## Candida albicans Dolichyl-phosphate-mannose--protein mannosyltransferase 6 (PMT6)

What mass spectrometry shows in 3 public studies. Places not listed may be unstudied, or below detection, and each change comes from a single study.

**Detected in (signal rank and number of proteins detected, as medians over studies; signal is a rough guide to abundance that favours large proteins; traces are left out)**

  cultured cells — no. 2600 of 4300 (1 study)
  bone marrow-derived macrophages (Mus musculus with Candida albicans) — no. 6100 of 9300 (1 study)

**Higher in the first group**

  Spider medium vs YNB minimal medium, in Candida albicans SC5314 cells: 3.3x (n=4)